# opuCA, Quaternary amine transport ATP-binding protein in Clostridioides difficile

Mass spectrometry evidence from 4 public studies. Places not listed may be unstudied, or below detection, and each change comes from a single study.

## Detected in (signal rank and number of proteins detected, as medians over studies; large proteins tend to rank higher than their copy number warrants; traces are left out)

• spores — #470 of 1100 (1 study)
• cultured cells — #740 of 1700 (2 studies, 550 to 930)
• cultured cells (Clostridioides difficile with Agathobacter rectalis) — #960 of 1700 (1 study)

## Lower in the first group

• Clostridioides difficile ATCC 9689 cells grown in RCM medium in a transwell bottom chamber; co-culture with Bifidobacterium longum (separated by transwell membrane, 10 h) vs monoculture: 2.4× (n=4)
• Clostridioides difficile 630 grown anaerobically in mGAM medium; co-culture with Agathobacter rectalis vs mono-culture: 2.4× (n=4)